Oryza sativa Os09g0315700 phosphoenolpyruvate carboxylase

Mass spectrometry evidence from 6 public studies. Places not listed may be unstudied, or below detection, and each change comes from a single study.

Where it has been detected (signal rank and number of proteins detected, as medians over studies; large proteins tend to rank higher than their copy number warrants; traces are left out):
shoot (Oryza sativa with Rhizoctonia solani) | no. 1100 of 4300 (1 study)
leaf | no. 1600 of 7700 (4 studies, 110 to 3300)
shoot | no. 1200 of 4300 (1 study)
seedling | no. 1500 of 4200 (1 study)
seed | no. 2300 of 6000 (1 study)

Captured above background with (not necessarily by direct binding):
pull-down from GPX1-overexpressing line vs wild type [pull-downs from native extracts of 2-week-old rice seedlings]: 6.7× (n=3)

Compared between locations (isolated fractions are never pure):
seed vs leaf [Oryza sativa]: 2.4× lower (n=3)